**Bacillus subtilis sigM ECF RNA polymerase sigma factor SigM [O07582]**

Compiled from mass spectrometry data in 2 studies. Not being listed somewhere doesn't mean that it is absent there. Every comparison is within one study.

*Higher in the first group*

• 30 min at 54 °C vs before heat shock, ymcA deletion — Bacillus subtilis cultures grown in LB medium at 37 °C — 2.6-fold (n=3)
• 60 min at 54 °C vs before heat shock, ymcA deletion — Bacillus subtilis cultures grown in LB medium at 37 °C — 2.6-fold (n=3)

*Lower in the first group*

• 20 h vs 8 h of biofilm growth — pellicle biofilm of Bacillus subtilis NCIB 3610 — 3.1-fold (n=3)
• 32 h vs 8 h of biofilm growth — pellicle biofilm of Bacillus subtilis NCIB 3610 — 2.7-fold (n=3)